YBX1 (Y-box-binding protein 1), Oryctolagus cuniculus

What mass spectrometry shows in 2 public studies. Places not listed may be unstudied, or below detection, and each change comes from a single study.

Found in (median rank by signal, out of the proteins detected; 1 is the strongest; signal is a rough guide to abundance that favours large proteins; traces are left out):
- liver | rank 270 of 1100 (1 study)
- liver (Oryctolagus cuniculus with Rabbit haemorrhagic disease virus) | rank 350 of 1200 (1 study)
- heart left ventricle | rank 1000 of 4300 (1 study)